== HVO_1357 Putative transcriptional regulator HVO_1357, Haloferax volcanii ==

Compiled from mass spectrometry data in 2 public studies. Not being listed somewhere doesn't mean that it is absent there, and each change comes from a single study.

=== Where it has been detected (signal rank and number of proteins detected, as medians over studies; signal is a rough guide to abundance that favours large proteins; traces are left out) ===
- cultured cells | #1200 of 2200 (1 study)

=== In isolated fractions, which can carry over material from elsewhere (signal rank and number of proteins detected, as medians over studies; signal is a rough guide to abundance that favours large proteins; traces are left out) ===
- cultured cells, membranes | #170 of 2200 (1 study)
- cultured cells, soluble fraction | #420 of 2200 (1 study)